PC P-36:3

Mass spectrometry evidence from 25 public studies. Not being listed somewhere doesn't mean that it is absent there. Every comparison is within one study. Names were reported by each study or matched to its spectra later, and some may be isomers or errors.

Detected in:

  blood plasma (Homo sapiens)	4 studies
  blood plasma (Mus musculus)	4 studies
  blood serum (Homo sapiens)	2 studies
  blood serum (Mus musculus)	2 studies
  MDA-MB-468 cells (Homo sapiens)	1 study
  subcutaneous adipose tissue (Homo sapiens)	1 study
  visceral adipose tissue (Homo sapiens)	1 study
  SKOV3IP1 cells (Homo sapiens)	1 study
  pancreatic cyst fluid (Homo sapiens)	1 study
  feces (Homo sapiens)	1 study
  thyroid (Homo sapiens)	1 study
  HT-1080 cells (Homo sapiens)	1 study
  retina (Mus musculus)	1 study
  heart (Mus musculus)	1 study
  ear skin (Mus musculus)	1 study
  heart ventricle (Mus musculus)	1 study
  CD8+ T cells (Mus musculus)	1 study
  blood plasma (Rattus norvegicus)	1 study
  cultured cells (Trypanosoma brucei brucei)	1 study

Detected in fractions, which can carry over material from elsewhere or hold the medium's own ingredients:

  blood plasma, HDL (Homo sapiens)	1 study
  skeletal muscle, mitochondria (Homo sapiens)	1 study
  kidney cortex, mitochondria (Rattus norvegicus)	1 study

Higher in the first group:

  alkylglycerol diet vs standard chow, in dilated cardiomyopathy, in blood plasma of 26-week-old female mice: 3.3× (n=7)
  alkylglycerol diet vs standard chow, in non-transgenic mice, in blood plasma of 26-week-old female mice: 3.2× (n=11)
  alkylglycerol diet vs standard chow, in dilated cardiomyopathy, in blood plasma of 26-week-old male mice: 2.6× (n=8)
  Spade vs wild type at 10 weeks, in ear skin of mice at 10 weeks of age: 4.5× (n=3)
  alkylglycerol diet vs standard chow, in dilated cardiomyopathy, in ventricles of 26-week-old female mice: 2.3× (n=7)
  alkylglycerol diet vs standard chow, in non-transgenic mice, in ventricles of 26-week-old female mice: 4.3× (n=11)
  alkylglycerol diet vs standard chow, in dilated cardiomyopathy, in ventricles of 26-week-old male mice: 1.6× (n=8)
  alkylglycerol diet vs standard chow, in non-transgenic mice, in ventricles of 26-week-old male mice: 2.2× (n=7)

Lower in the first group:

  streptozotocin-induced diabetes (16 weeks) vs non-diabetic vehicle, in blood plasma of adult male FVB/NJ mice: 1.5× (n=6)
  MMV688796 (0.5 µM, 5 h) vs DMSO, in cultured bloodstream-form Trypanosoma brucei brucei strain 427 cells: 1.6× (n=3)

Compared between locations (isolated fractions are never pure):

  visceral vs subcutaneous adipose tissue, in adipose tissue from colorectal cancer patients: 1.7× lower (n=59)